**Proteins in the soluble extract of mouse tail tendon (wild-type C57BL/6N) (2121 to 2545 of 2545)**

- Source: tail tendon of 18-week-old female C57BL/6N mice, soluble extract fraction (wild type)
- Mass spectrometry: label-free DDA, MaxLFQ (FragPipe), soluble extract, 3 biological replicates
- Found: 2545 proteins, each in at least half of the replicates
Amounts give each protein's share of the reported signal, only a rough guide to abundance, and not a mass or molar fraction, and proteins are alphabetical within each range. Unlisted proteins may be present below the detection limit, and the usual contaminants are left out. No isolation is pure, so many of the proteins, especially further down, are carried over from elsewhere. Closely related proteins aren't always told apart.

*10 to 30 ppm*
- ATP-binding cassette sub-family A member 9 (Abca9)
- ATP-dependent translocase ABCB1 (Abcb1a)
- Monoacylglycerol lipase ABHD6 (Abhd6)
- Active breakpoint cluster region-related protein (Abr)
- Acyl-coenzyme A thioesterase 11 (Acot11)
- Long-chain-fatty-acid--CoA ligase 5 (Acsl5)
- Actin-like protein 6A (Actl6a)
- Actin-related protein 10 (Actr10)
- 1-acyl-sn-glycerol-3-phosphate acyltransferase delta (Agpat4)
- Activator of 90 kDa heat shock protein ATPase homolog 1 (Ahsa1)
- AH receptor-interacting protein (Aip)
- Adenylate kinase 2, mitochondrial (Ak2)
- Aldo-keto reductase family 1 member B7 (Akr1b7)
- RAC-alpha serine/threonine-protein kinase (Akt1)
- RAC-beta serine/threonine-protein kinase (Akt2)
- Alpha-aminoadipic semialdehyde dehydrogenase (Aldh7a1)
- Serine/threonine-protein phosphatase 6 regulatory ankyrin repeat subunit B (Ankrd44)
- Apolipoprotein C-I (Apoc1)
- Serine/threonine-protein kinase A-Raf (Araf)
- Arf-GAP with Rho-GAP domain, ANK repeat and PH domain-containing protein 1 (Arap1)
- Rho GTPase-activating protein 10 (Arhgap10)
- Rho GTPase-activating protein 17 (Arhgap17)
- Rho guanine nucleotide exchange factor 1 (Arhgef1)
- Rho guanine nucleotide exchange factor 10-like protein (Arhgef10l)
- Rho guanine nucleotide exchange factor 12 (Arhgef12)
- Rho guanine nucleotide exchange factor 2 (Arhgef2)
- Adipocyte-related X-chromosome expressed sequence 1 (Arxes1)
- Arf-GAP with SH3 domain, ANK repeat and PH domain-containing protein 1 (Asap1)
- Copper transport protein ATOX1 (Atox1)
- V-type proton ATPase 116 kDa subunit a 4 (Atp6v0a4)
- V-type proton ATPase subunit G 1 (Atp6v1g1)
- Ataxin-10 (Atxn10)
- Lipid droplet-regulating VLDL assembly factor AUP1 (Aup1)
- Tyrosine-protein kinase receptor UFO (Axl)
- BAG family molecular chaperone regulator 2 (Bag2)
- 2-oxoisovalerate dehydrogenase subunit beta, mitochondrial (Bckdhb)
- Protein bicaudal D homolog 2 (Bicd2)
- Dual E2 ubiquitin-conjugating enzyme/E3 ubiquitin-protein ligase BIRC6 (Birc6)
- Calcium-binding protein 39-like (Cab39l)
- Caspase recruitment domain-containing protein 19 (Card19)
- Cyclin-Y (Ccny)
- CD276 antigen (Cd276)
- Phosphatidate cytidylyltransferase 2 (Cds2)
- Cofilin-2 (Cfl2)
- Putative lipid scramblase CLPTM1 (Clptm1)
- Citramalyl-CoA lyase, mitochondrial (Clybl)
- N-acylneuraminate cytidylyltransferase (Cmas)
- Metal transporter CNNM3 (Cnnm3)
- Conserved oligomeric Golgi complex subunit 1 (Cog1)
- Conserved oligomeric Golgi complex subunit 5 (Cog5)
- Conserved oligomeric Golgi complex subunit 6 (Cog6)
- COMM domain-containing protein 4 (Commd4)
- Catechol O-methyltransferase (Comt)
- Coronin-7 (Coro7)
- Carboxypeptidase N catalytic chain (Cpn1)
- Lambda-crystallin homolog (Cryl1)
- Chondroitin sulfate N-acetylgalactosaminyltransferase 2 (Csgalnact2)
- Casein kinase II subunit alpha' (Csnk2a2)
- Beta-catenin-like protein 1 (Ctnnbl1)
- CTP synthase 1 (Ctps1)
- CTP synthase 2 (Ctps2)
- Cullin-2 (Cul2)
- Protein CASP (Cux1)
- Serine/threonine-protein kinase DCLK1 (Dclk1)
- Probable ATP-dependent RNA helicase DDX23 (Ddx23)
- H/ACA ribonucleoprotein complex subunit DKC1 (Dkc1)
- DnaJ homolog subfamily B member 6 (Dnajb6)
- Dipeptidase 1 (Dpep1)
- Zinc finger protein ubi-d4 (Dpf2)
- tRNA-dihydrouridine(47) synthase (Dus3l)
- Endothelin-converting enzyme 1 (Ece1)
- Enhancer of mRNA-decapping protein 4 (Edc4)
- EF hand domain containing 2 (Efhd2)
- Eukaryotic translation initiation factor 3 subunit J-A (Eif3j1)
- Eukaryotic translation initiation factor 4 gamma 3 (Eif4g3)
- Eukaryotic translation initiation factor 5 (Eif5)
- Elongator complex protein 1 (Elp1)
- Echinoderm microtubule-associated protein-like 3 (Eml3)
- Epiplakin (Eppk1)
- Endoplasmic reticulum metallopeptidase 1 (Ermp1)
- Endoplasmic reticulum resident protein 29 (Erp29)
- Persulfide dioxygenase ETHE1, mitochondrial (Ethe1)
- Exocyst complex component 2 (Exoc2)
- Exocyst complex component 4 (Exoc4)
- Exocyst complex component 5 (Exoc5)
- Exocyst complex component 6B (Exoc6b)
- Glycosaminoglycan xylosylkinase (Fam20b)
- Fibulin-7 (Fbln7)
- Fibrillin-2 (Fbn2)
- F-box only protein 22 (Fbxo22)
- F-box only protein 6 (Fbxo6)
- NADPH:adrenodoxin oxidoreductase, mitochondrial (Fdxr)
- Fetuin-B (Fetub)
- FHF complex subunit HOOK interacting protein 2A (Fhip2a)
- Formin-like protein 2 (Fmnl2)
- Follistatin-related protein 1 (Fstl1)
- Tissue alpha-L-fucosidase (Fuca1)
- Cyclin-G-associated kinase (Gak)
- N-acetylgalactosamine kinase (Galk2)
- Growth arrest-specific protein 1 (Gas1)
- Growth arrest-specific protein 7 (Gas7)
- Lysosomal acid glucosylceramidase (Gba1)
- 1,4-alpha-glucan-branching enzyme (Gbe1)
- ATPase GET3 (Get3)
- Glyoxalase domain-containing protein 4 (Glod4)
- Cytokine-like nuclear factor N-PAC (Glyr1)
- Glucosamine-6-phosphate deaminase 2 (Gnpda2)
- Golgi-associated PDZ and coiled-coil motif-containing protein (Gopc)
- Golgi SNAP receptor complex member 1 (Gosr1)
- Glycogen synthase kinase-3 beta (Gsk3b)
- Very-long-chain (3R)-3-hydroxyacyl-CoA dehydratase 3 (Hacd3)
- Haloacid dehalogenase-like hydrolase domain-containing protein 2 (Hdhd2)
- E3 ubiquitin-protein ligase (Hectd1)
- Hemicentin-2 (Hmcn2)
- Heterogeneous nuclear ribonucleoprotein A0 (Hnrnpa0)
- Heat shock protein 105 kDa (Hsph1)
- Protein HTATIP2 (Htatip2)
- Serine protease HTRA2, mitochondrial (Htra2)
- Immunoglobulin-binding protein 1 (Igbp1)
- Protein Red (Ik)
- Inhibitor of nuclear factor kappa-B kinase subunit beta (Ikbkb)
- Inhibitor of carbonic anhydrase (Inhca)
- Inositol polyphosphate-5-phosphatase A (Inpp5a)
- Importin-4 (Ipo4)
- Importin-7 (Ipo7)
- Ras GTPase-activating-like protein IQGAP2 (Iqgap2)
- Integrin, alpha 10 (Itga10)
- Integrin alpha-M (Itgam)
- Isovaleryl-CoA dehydrogenase, mitochondrial (Ivd)
- Kin of IRRE-like protein 1 (Kirrel1)
- Plasma kallikrein (Klkb1)
- Keratin, type I cytoskeletal 18 (Krt18)
- Serine beta-lactamase-like protein LACTB, mitochondrial (Lactb)
- Ragulator complex protein LAMTOR2 (Lamtor2)
- Ragulator complex protein LAMTOR3 (Lamtor3)
- Lysocardiolipin acyltransferase 1 (Lclat1)
- DNA ligase 3 (Lig3)
- Microtubule-actin cross-linking factor 1, isoforms 1/2/3/4 (Macf1)
- Alpha-mannosidase 2C1 (Man2c1)
- Mitogen-activated protein kinase 14 (Mapk14)
- Methylcrotonoyl-CoA carboxylase beta chain, mitochondrial (Mccc2)
- NADP-dependent malic enzyme (Me1)
- Mitochondrial fission factor (Mff)
- Alpha-1,3-mannosyl-glycoprotein 2-beta-N-acetylglucosaminyltransferase (Mgat1)
- Melanoma inhibitory activity protein 2 (Mia2)
- Matrix metalloproteinase-14 (Mmp14)
- Mas-related G-protein coupled receptor member F (Mrgprf)
- Large ribosomal subunit protein uL4m (Mrpl4)
- Small ribosomal subunit protein mS22 (Mrps22)
- Mesothelin (Msln)
- Metastasis-associated protein MTA1 (Mta1)
- Phosphatidylinositol-3,5-bisphosphate 3-phosphatase MTMR2 (Mtmr2)
- NADH-ubiquinone oxidoreductase chain 1 (Mtnd1)
- Metaxin-1 (Mtx1)
- Matrix-remodeling-associated protein 7 (Mxra7)
- MYG1 exonuclease (Myg1)
- Myosin regulatory light polypeptide 9 (Myl9)
- Unconventional myosin-XVIIIa (Myo18a)
- Unconventional myosin-Ib (Myo1b)
- Myomesin 2 (Myom2)
- Myomesin-3 (Myom3)
- Myotilin (Myot)
- N-acetyl-D-glucosamine kinase (Nagk)
- Alpha-N-acetylglucosaminidase (Naglu)
- Nucleosome assembly protein 1-like 1 (Nap1l1)
- Gamma-soluble NSF attachment protein (Napg)
- Nck-associated protein 1 (Nckap1)
- Serine/threonine-protein kinase Nek7 (Nek7)
- Neudesin (Nenf)
- Ephexin-1 (Ngef)
- NIF3-like protein 1 (Nif3l1)
- Neurolysin, mitochondrial (Nln)
- Atrial natriuretic peptide receptor 2 (Npr2)
- Death domain-containing membrane protein NRADD (Nradd)
- Nurim (Nrm)
- Nucleobindin-1 (Nucb1)
- Numb-like protein (Numbl)
- Nuclear pore complex protein Nup107 (Nup107)
- Nuclear pore complex protein Nup133 (Nup133)
- Nuclear pore complex protein Nup214 (Nup214)
- Nuclear pore complex protein Nup85 (Nup85)
- UDP-N-acetylglucosamine--peptide N-acetylglucosaminyltransferase 110 kDa subunit (Ogt)
- Oxidation resistance protein 1 (Oxr1)
- P2X purinoceptor 4 (P2rx4)
- Polyadenylate-binding protein (Pabpc4)
- Polyadenylate-binding protein 2 (Pabpn1)
- Platelet-activating factor acetylhydrolase IB subunit alpha2 (Pafah1b2)
- Polyadenylate-binding protein-interacting protein 1 (Paip1)
- Serine/threonine-protein kinase PAK 2 (Pak2)
- Paralemmin-3 (Palm3)
- Protein mono-ADP-ribosyltransferase PARP4 (Parp4)
- Beta-parvin (Parvb)
- Propionyl-CoA carboxylase beta chain, mitochondrial (Pccb)
- Programmed cell death protein 10 (Pdcd10)
- [Pyruvate dehydrogenase (acetyl-transferring)] kinase isozyme 3, mitochondrial (Pdk3)
- PDZ and LIM domain protein 7 (Pdlim7)
- Prefoldin subunit 6 (Pfdn6)
- ATP-dependent 6-phosphofructokinase, liver type (Pfkl)
- Pleckstrin homology-like domain family A member 3 (Phlda3)
- Phosphatidylinositol 4-kinase type 2-alpha (Pi4k2a)
- PTB-containing, cubilin and LRP1-interacting protein (Pid1)
- GPI-anchor transamidase component PIGS (Pigs)
- Phosphatidylinositol 5-phosphate 4-kinase type-2 beta (Pip4k2b)
- 1-phosphatidylinositol 4,5-bisphosphate phosphodiesterase beta-3 (Plcb3)
- Purine nucleoside phosphorylase (Pnp)
- Uncharacterized protein (Ppfia1)
- Peptidyl-prolyl cis-trans isomerase H (Ppih)
- Peptidyl-prolyl cis-trans isomerase-like 1 (Ppil1)
- Neurabin-2 (Ppp1r9b)
- 5'-AMP-activated protein kinase catalytic subunit alpha-1 (Prkaa1)
- Pre-mRNA-processing factor 6 (Prpf6)
- Proline-serine-threonine phosphatase-interacting protein 1 (Pstpip1)
- Prostaglandin E synthase 2 (Ptges2)
- Focal adhesion kinase 1 (Ptk2)
- Tyrosine-protein phosphatase non-receptor type 11 (Ptpn11)
- Tyrosine-protein phosphatase non-receptor type 23 (Ptpn23)
- Protein tyrosine phosphatase receptor type A (Ptpra)
- Receptor-type tyrosine-protein phosphatase C (Ptprc)
- Receptor-type tyrosine-protein phosphatase epsilon (Ptpre)
- Dihydropteridine reductase (Qdpr)
- Rab3 GTPase-activating protein non-catalytic subunit (Rab3gap2)
- Ras-related protein Rab-7b (Rab7b)
- Prenylated Rab acceptor protein 1 (Rabac1)
- Ankycorbin (Rai14)
- Splicing factor 45 (Rbm17)
- Regulator of chromosome condensation (Rcc1)
- Protein XRP2 (Rp2)
- Ras-related protein R-Ras2 (Rras2)
- Sterile alpha motif domain-containing protein 9-like (Samd9l)
- Epimerase family protein SDR39U1 (Sdr39u1)
- Protein transport protein Sec24A (Sec24a)
- SEC24 homolog C, COPII coat complex component (Sec24c)
- Nucleoporin SEH1 (Seh1l)
- Selenoprotein P (Selenop)
- Thioredoxin reductase-like selenoprotein T (Selenot)
- Serine incorporator 3 (Serinc3)
- Serine protease inhibitor A3N (Serpina3n)
- SID1 transmembrane family member 2 (Sidt2)
- Neutral amino acid transporter A (Slc1a4)
- Mitochondrial dicarboxylate carrier (Slc25a10)
- Solute carrier family 25 member 35 (Slc25a35)
- Solute carrier family 66 member 3 (Slc66a3)
- Sodium/hydrogen exchanger 1 (Slc9a1)
- Solute carrier organic anion transporter family member 3A1 (Slco3a1)
- Mothers against decapentaplegic homolog 3 (Smad3)
- SWI/SNF-related matrix-associated actin-dependent regulator of chromatin subfamily B member 1 (Smarcb1)
- U2 small nuclear ribonucleoprotein A' (Snrpa1)
- Beta-1-syntrophin (Sntb1)
- Sorting nexin-12 (Snx12)
- Sorting nexin-33 (Snx33)
- Sorting nexin-4 (Snx4)
- Spondin-1 (Spon1)
- SPRY domain-containing protein 4 (Spryd4)
- Proto-oncogene tyrosine-protein kinase Src (Src)
- FACT complex subunit SSRP1 (Ssrp1)
- Serine/threonine-protein kinase 3 (Stk3)
- Striatin (Strn)
- Striatin-4 (Strn4)
- Activated RNA polymerase II transcriptional coactivator p15 (Sub1)
- Transcription elongation factor SPT5 (Supt5h)
- Nesprin-2 (Syne2)
- Transforming acidic coiled-coil-containing protein 1 (Tacc1)
- Tapasin (Tapbp)
- TBC1 domain family member 2B (Tbc1d2b)
- TBC domain-containing protein kinase-like protein (Tbck)
- Thrombomodulin (Thbd)
- Mitochondrial import inner membrane translocase subunit Tim13 (Timm13)
- Mitochondrial import inner membrane translocase subunit Tim29 (Timm29)
- Mitochondrial import inner membrane translocase subunit TIM44 (Timm44)
- Tight junction protein 2 (Tjp2)
- Transmembrane emp24 domain-containing protein 1 (Tmed1)
- Cell cycle control protein 50A (Tmem30a)
- Transmembrane protein 33 (Tmem33)
- Transmembrane protein 87A (Tmem87a)
- Tensin-2 (Tns2)
- Target of Myb1 membrane trafficking protein (Tom1)
- Torsin-1A-interacting protein 2 (Tor1aip2)
- Translocating chain-associated membrane protein 2 (Tram2)
- Trafficking protein particle complex subunit 3 (Trappc3)
- Trafficking protein particle complex subunit 5 (Trappc5)
- E3 ubiquitin/ISG15 ligase TRIM25 (Trim25)
- CCA tRNA nucleotidyltransferase 1, mitochondrial (Trnt1)
- Translin-associated protein X (Tsnax)
- Tubulin gamma-1 chain (Tubg1)
- Splicing factor U2AF 65 kDa subunit (U2af2)
- U2 snRNP-associated SURP motif-containing protein (U2surp)
- Ubiquitin-like modifier-activating enzyme 5 (Uba5)
- Ubiquitin-conjugating enzyme E2 D2 (Ube2d2)
- Ubiquitin-protein ligase E3C (Ube3c)
- Ubiquilin-2 (Ubqln2)
- Ubiquitin domain-containing protein 2 (Ubtd2)
- UDP-glucuronosyltransferase 1A7 (Ugt1a7)
- Prefoldin subunit 3 (Vbp1)
- Vascular cell adhesion protein 1 (Vcam1)
- Vacuolar ATPase assembly integral membrane protein Vma21 (Vma21)
- Vacuolar protein sorting-associated protein 16 homolog (Vps16)
- Vacuolar protein sorting-associated protein 4A (Vps4a)
- Vacuolar protein sorting-associated protein 53 homolog (Vps53)
- Tryptophan--tRNA ligase, cytoplasmic (Wars1)
- Actin nucleation-promoting factor WASL (Wasl)
- WD repeat-containing protein 26 (Wdr26)
- Methylosome protein WDR77 (Wdr77)
- Zinc finger CCCH-type antiviral protein 1 (Zc3hav1)
- Zinc finger protein-like 1 (Zfpl1)
- Zyxin (Zyx)

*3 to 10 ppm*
- 4-aminobutyrate aminotransferase, mitochondrial (Abat)
- Multidrug resistance-associated protein 1 (Abcc1)
- Acetyl-CoA carboxylase 1 (Acaca)
- Lysosomal acid phosphatase (Acp2)
- Fatty acid CoA ligase Acsl3 (Acsl3)
- Adenosine deaminase (Ada)
- Adenylosuccinate synthetase isozyme 2 (Adss2)
- Ankyrin repeat and KH domain containing 1 (Ankhd1)
- Apolipoprotein B-100 (Apob)
- Rho guanine nucleotide exchange factor 10 (Arhgef10)
- Armadillo repeat-containing protein 8 (Armc8)
- Aspartoacylase (Aspa)
- V-type proton ATPase subunit H (Atp6v1h)
- Golgi-resident adenosine 3',5'-bisphosphate 3'-phosphatase (Bpnt2)
- Complement component 1 Q subcomponent-binding protein, mitochondrial (C1qbp)
- F-actin-uncapping protein LRRC16A (Carmil1)
- Cysteine--tRNA ligase, cytoplasmic (Cars1)
- Ceramide transfer protein (Cert1)
- Chromatin target of PRMT1 protein (Chtop)
- Conserved oligomeric Golgi complex subunit 3 (Cog3)
- Procollagen galactosyltransferase 1 (Colgalt1)
- COMM domain-containing protein 9 (Commd9)
- Carboxypeptidase D (Cpd)
- Cleavage and polyadenylation specificity factor subunit 7 (Cpsf7)
- Carnitine O-acetyltransferase (Crat)
- Casein kinase I isoform alpha (Csnk1a1)
- Casein kinase I isoform gamma-2 (Csnk1g2)
- Carboxy-terminal domain RNA polymerase II polypeptide A small phosphatase 1 (Ctdsp1)
- Disheveled-associated activator of morphogenesis 1 (Daam1)
- ATP-dependent RNA helicase DHX30 (Dhx30)
- Developmentally-regulated GTP-binding protein 1 (Drg1)
- Eukaryotic elongation factor 2 kinase (Eef2k)
- Exosome complex component RRP41 (Exosc4)
- Exosome complex exonuclease RRP42 (Exosc7)
- Exosome complex component RRP43 (Exosc8)
- Prolyl endopeptidase FAP (Fap)
- Low affinity immunoglobulin gamma Fc region receptor III (Fcgr3)
- Acyl-coenzyme A diphosphatase FITM2 (Fitm2)
- Polypeptide N-acetylgalactosaminyltransferase 5 (Galnt5)
- Glycerophosphodiester phosphodiesterase 1 (Gde1)
- Golgi phosphoprotein 3 (Golph3)
- Glutathione S-transferase theta-2 (Gstt2)
- GTP-binding protein 4 (Gtpbp4)
- GDH/6PGL endoplasmic bifunctional protein (H6pd)
- Neuron-specific calcium-binding protein hippocalcin (Hpca)
- Iron-sulfur cluster assembly enzyme ISCU (Iscu)
- Kinesin-like protein KIF3A (Kif3a)
- Kinesin light chain 4 (Klc4)
- Keratin, type II cytoskeletal 8 (Krt8)
- KxDL motif-containing protein 1 (Kxd1)
- Ragulator complex protein LAMTOR1 (Lamtor1)
- Aminopeptidase (Lvrn)
- MAGE family member D2 (Maged2)
- Dual specificity mitogen-activated protein kinase kinase 6 (Map2k6)
- Protein MON2 homolog (Mon2)
- Exosome RNA helicase MTR4 (Mtrex)
- Metaxin-2 (Mtx2)
- Nicotinamide phosphoribosyltransferase (Nampt)
- Neuroblastoma amplified sequence (Nbas)
- Nuclear distribution protein nudE-like 1 (Ndel1)
- Negative elongation factor A (Nelfa)
- Nuclear pore complex protein Nup153 (Nup153)
- Nuclear pore complex protein Nup54 (Nup54)
- Nuclear pore complex protein Nup88 (Nup88)
- Palmdelphin (Palmd)
- Programmed cell death protein 5 (Pdcd5)
- Sister chromatid cohesion protein PDS5 homolog A (Pds5a)
- Glycerol-3-phosphate phosphatase (Pgp)
- Phosphoinositide 3-kinase regulatory subunit 4 (Pik3r4)
- Phospholipase A-2-activating protein (Plaa)
- Putative phospholipase B-like 2 (Plbd2)
- Phospholipase C, beta 4 (Plcb4)
- 5'-3' exonuclease PLD3 (Pld3)
- Pleckstrin homology domain-containing family O member 2 (Plekho2)
- Plexin-A1 (Plxna1)
- Mitochondrial-processing peptidase subunit beta (Pmpcb)
- Protein phosphatase 1G (Ppm1g)
- Serine/threonine-protein phosphatase 6 regulatory subunit 3 (Ppp6r3)
- PC4 and SFRS1-interacting protein (Psip1)
- Rab GTPase-binding effector protein 1 (Rabep1)
- Ras GTPase-activating protein 1 (Rasa1)
- Ras GTPase-activating protein 3 (Rasa3)
- ATP-dependent DNA helicase Q1 (Recql)
- Raftlin (Rftn1)
- Replication protein A 70 kDa DNA-binding subunit (Rpa1)
- Serine protease inhibitor A3M (Serpina3m)
- Band 3 anion transport protein (Slc4a1)
- Anion exchange protein 2 (Slc4a2)
- SWI/SNF-related matrix-associated actin-dependent regulator of chromatin subfamily A member 2 (Smarca2)
- Sorting nexin-7 (Snx7)
- Sorting nexin-8 (Snx8)
- Signal transducing adapter molecule 1 (Stam)
- Transforming, acidic coiled-coil containing protein 2 (Tacc2)
- Transmembrane protein 201 (Tmem201)
- Tropomodulin-2 (Tmod2)
- Trafficking protein particle complex subunit 11 (Trappc11)
- E3 ubiquitin-protein ligase TRIM32 (Trim32)
- Ubiquitin-like modifier-activating enzyme 6 (Uba6)
- Ubiquitin-associated protein 2-like (Ubap2l)
- Ubiquitin-conjugating enzyme E2 K (Ube2k)
- E3 ubiquitin-protein ligase UBR5 (Ubr5)
- Ubiquitin carboxyl-terminal hydrolase 14 (Usp14)
- Ubiquitin carboxyl-terminal hydrolase 4 (Usp4)
- Vasodilator-stimulated phosphoprotein (Vasp)
- Vacuolar protein sorting-associated protein 45 (Vps45)
- Visinin-like protein 1 (Vsnl1)
- Xaa-Pro aminopeptidase 2 (Xpnpep2)

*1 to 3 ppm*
- Cleavage and polyadenylation specificity factor subunit 1 (Cpsf1)
- Casein kinase I isoform delta (Csnk1d)
- DDB1- and CUL4-associated factor 1 (Dcaf1)
- Polypeptide N-acetylgalactosaminyltransferase 17 (Galnt17)
- G-protein-signaling modulator 1 (Gpsm1)
- G protein-coupled receptor kinase 3 (Grk3)
- Large ribosomal subunit protein uL29m (Mrpl47)
- Large ribosomal subunit protein mL65 (Mrps30)
- Tyrosine-protein phosphatase non-receptor type 12 (Ptpn12)
- Protein SON (Son)
- Vacuolar protein sorting-associated protein 41 homolog (Vps41)
- X-ray repair cross-complementing protein 5 (Xrcc5)

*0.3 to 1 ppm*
- Tetratricopeptide repeat protein 38 (Ttc38)